Rab34 – Ras-related protein Rab-34 in Rattus norvegicus

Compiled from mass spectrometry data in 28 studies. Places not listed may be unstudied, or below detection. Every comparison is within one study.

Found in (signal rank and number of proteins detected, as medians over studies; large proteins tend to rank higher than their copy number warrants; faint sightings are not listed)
kidney  #1600 of 5100 (4 studies, 870 to 2500)
lateral septum  #1500 of 3800 (1 study)
lung  #2000 of 6400 (2 studies, 1300 to 2600)
cultured neuronal cells  #2000 of 6300 (1 study)
bone marrow mesenchymal stromal cells  #2300 of 7300 (1 study)
kidney tubules  #2100 of 5900 (1 study)
trigeminal ganglion  #1900 of 4800 (1 study)
PC12 cells  #1300 of 1900 (1 study)
cardiomyocyte-neuron co-culture  #1600 of 2500 (1 study)
RCS cells  #2000 of 3400 (1 study)
frontal cortex  #2900 of 6700 (1 study)
oligodendrocyte precursor cells  #2100 of 3400 (1 study)
glomerulus  #2900 of 6200 (1 study)
astrocytes  #2300 of 3700 (1 study)
neurointermediate lobe of pituitary  #3300 of 7400 (2 studies, 2800 to 3700)
cerebral cortex  #2600 of 3900 (1 study)
cardiomyocytes  #3300 of 5500 (1 study)
primitive heart tube  #3800 of 7100 (1 study)
heart primordium  #3800 of 7200 (1 study)
brain  #3400 of 5500 (2 studies, 1300 to 5500)
heart  #3800 of 6700 (1 study)
spinal cord  #3500 of 5500 (2 studies, 3000 to 4000)
hippocampus  #4700 of 8500 (2 studies, 4400 to 4900)
INS-1E cells  #5500 of 10000 (1 study)

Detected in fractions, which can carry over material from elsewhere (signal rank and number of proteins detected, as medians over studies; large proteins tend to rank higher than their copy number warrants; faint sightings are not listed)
L6 myoblasts, membranes  #1600 of 6200 (1 study)

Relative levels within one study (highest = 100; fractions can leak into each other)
kidney 100, brain 51, testis 35, lung 34, down to spleen 12

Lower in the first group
3 days of differentiation vs undifferentiated myoblasts, in membrane-enriched fraction of rat L6 myoblast cell line differentiated into myotubes: 2× (n=3)
7-day myotubes vs undifferentiated myoblasts, in membrane-enriched fraction of rat L6 myoblast cell line differentiated into myotubes: 3× (n=3)

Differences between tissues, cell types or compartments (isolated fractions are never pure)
kidney vs lung, in Rattus norvegicus: 3.2× higher (n=8, technical repeats)
tubules vs glomeruli, after ex vivo perifusion, in Rattus norvegicus: 2× higher (n=3)